Title: A0A0K8R7S4 – Putative troponin i in Ixodes ricinus

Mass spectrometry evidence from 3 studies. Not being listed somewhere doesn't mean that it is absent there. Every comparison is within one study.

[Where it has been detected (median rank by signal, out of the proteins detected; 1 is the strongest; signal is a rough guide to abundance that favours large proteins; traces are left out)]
midgut	no. 400 of 820 (3 studies, 270 to 520)

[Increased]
5 days of feeding vs unfed, in midgut of adult female Ixodes ricinus ticks: 3.3x (n=3)
4 days after detachment vs unfed, in midgut of adult female Ixodes ricinus ticks: 2.1x (n=3)